ALDH4A1 Multifunctional fusion protein in Canis lupus [J9P2L3]

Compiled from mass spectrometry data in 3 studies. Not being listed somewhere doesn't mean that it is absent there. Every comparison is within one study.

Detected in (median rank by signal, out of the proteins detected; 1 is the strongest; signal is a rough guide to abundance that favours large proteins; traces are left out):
• mammary tumor; #650 of 2000 (1 study)
• endothelial colony-forming cells; #2100 of 7200 (1 study)

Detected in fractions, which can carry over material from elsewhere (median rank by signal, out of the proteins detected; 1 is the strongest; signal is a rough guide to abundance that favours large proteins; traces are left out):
• distal colon, mucus; #770 of 3600 (1 study)
• cecum, mucus; #730 of 2700 (1 study)
• proximal colon, mucus; #940 of 3200 (1 study)